**CHLG Chlorophyll synthase, chloroplastic in Arabidopsis thaliana [Q38833]**

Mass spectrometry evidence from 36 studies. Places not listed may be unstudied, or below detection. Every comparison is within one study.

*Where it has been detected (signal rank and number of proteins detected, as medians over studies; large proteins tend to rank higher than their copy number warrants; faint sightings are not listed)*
  rosette | rank 740 of 4600 (2 studies, 740 to 750)
  whole plant | rank 1100 of 4500 (4 studies, 700 to 2900)
  leaf | rank 960 of 2900 (6 studies, 750 to 1400)
  shoot | rank 1500 of 4400 (5 studies, 1000 to 2500)
  seedling | rank 1500 of 4200 (10 studies, middle half 1200 to 1800)
  seedling (Arabidopsis thaliana with Actinacidiphila bryophytorum) | rank 1600 of 2400 (1 study)
  leaf epidermis (Arabidopsis thaliana with Fusarium graminearum) | rank 2300 of 3600 (1 study)

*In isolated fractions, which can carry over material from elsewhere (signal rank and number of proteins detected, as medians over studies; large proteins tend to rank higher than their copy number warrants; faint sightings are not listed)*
  leaf, endogenous peptides | rank 25 of 180 (1 study)
  leaf, thylakoid BN-PAGE band 2 | rank 48 of 440 (1 study)
  leaf, thylakoid BN-PAGE band 1 | rank 50 of 460 (1 study)
  leaf, thylakoid BN-PAGE band 3 | rank 57 of 380 (1 study)
  shoot, thylakoids | rank 170 of 2600 (1 study)
  leaf, thylakoid membranes | rank 310 of 1100 (3 studies, 140 to 320)

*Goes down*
  leaves of 28-day-old Arabidopsis thaliana plants; pNHP1 line vs wild type: 1.6x (n=3)
  leaves of 28-day-old Arabidopsis thaliana plants; pNHP2 line vs wild type: 1.6x (n=3)
  seeds of Arabidopsis thaliana accession Cvi-0 vs seeds of Arabidopsis thaliana accession Col-0; Cvi-0 vs Col-0, imbibed seeds, polysomal fraction: 7.8x (n=3)
  6-day-old Arabidopsis thaliana Col-0 seedlings; lincomycin vs untreated, in Col-0: 9x (n=3)
  whole Arabidopsis thaliana plants; var1-1 mutant vs wild type, under cold stress at 12 °C: 3.8x (n=3)
  Arabidopsis thaliana Col-0 plants; nitrogen starvation vs control with nitrogen: quantified only in control (n=4)

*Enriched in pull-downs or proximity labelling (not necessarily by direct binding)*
  anti-GFP pull-downs from three-week-old Arabidopsis thaliana plants; SWP73B-YFP pull-down vs YFP-only control: 2.6x (n=6)
  anti-GFP pull-downs from three-week-old Arabidopsis thaliana plants; SWP73A-YFP pull-down vs YFP-only control: 3x (n=6)